== rpl-11.2 – Large ribosomal subunit protein uL5B in Caenorhabditis elegans ==

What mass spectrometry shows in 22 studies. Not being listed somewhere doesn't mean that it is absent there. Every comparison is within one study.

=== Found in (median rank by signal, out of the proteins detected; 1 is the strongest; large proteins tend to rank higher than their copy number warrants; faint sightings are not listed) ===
• adult worm  #15 of 2100 (1 study)
• L4 larva  #93 of 3800 (2 studies, 61 to 120)
• whole body  #120 of 5100 (5 studies, 96 to 700)
• whole animal  #150 of 5200 (2 studies, 130 to 170)
• whole organism  #300 of 3800 (3 studies, 270 to 1100)
• young adult  #360 of 4900 (3 studies, 86 to 930)
• larva  #410 of 3300 (1 study)
• intestine  #360 of 2100 (1 study)
• dauer larva  #450 of 3100 (1 study)
• gravid adult  #510 of 3400 (1 study)
• gonad  #1400 of 2500 (1 study)

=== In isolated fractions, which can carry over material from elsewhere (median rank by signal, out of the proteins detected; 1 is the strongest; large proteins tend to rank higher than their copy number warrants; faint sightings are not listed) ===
• L4 larva, mitochondria  #41 of 5900 (1 study)
• whole animal, insoluble fraction  #150 of 3900 (1 study)
• whole-animal lysate, insoluble fraction  #200 of 2700 (1 study)
• whole-animal lysate, soluble fraction  #340 of 4000 (1 study)
• larva, soluble fraction  #180 of 790 (1 study)

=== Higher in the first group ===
• added Hsp16.2 vs no added chaperone, in insoluble fraction of lysate from non-synchronized hsp-17 deletion Caenorhabditis elegans heated at 37 °C: 4-fold (n=4)
• adult day 12 vs adult day 2, both control RNAi, in whole adult Caenorhabditis elegans worms fed E. coli HT115: 1.8-fold (n=5)

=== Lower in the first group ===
• adult day 10 vs adult day 1, in single whole adult Caenorhabditis elegans worms: 4.2-fold (n=10)
• adult day 5 vs adult day 1, in single whole adult Caenorhabditis elegans worms: 3.2-fold (n=11)
• day 5 vs day 1 of adulthood, wild type, in whole adult C. elegans worms: 3.9-fold (n=4)
• day 15 vs day 1 of adulthood, wild type, in whole adult C. elegans worms: 7.2-fold (n=4)

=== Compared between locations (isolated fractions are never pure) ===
• gonad vs intestine, single-worm tissue, in Caenorhabditis elegans: 13-fold lower (n=6)
• gonad vs intestine, tissue pooled from five worms, in Caenorhabditis elegans: 18-fold lower (n=4)
• gonad vs intestine, in Caenorhabditis elegans: 28-fold lower (n=3)

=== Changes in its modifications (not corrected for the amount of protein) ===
• K6 ubiquitination (diGly remnant on lysine) (Q19162): rpn-6 RNAi vs empty-vector RNAi, in whole day-5 adult Caenorhabditis elegans worms: 2-fold lower (n=3)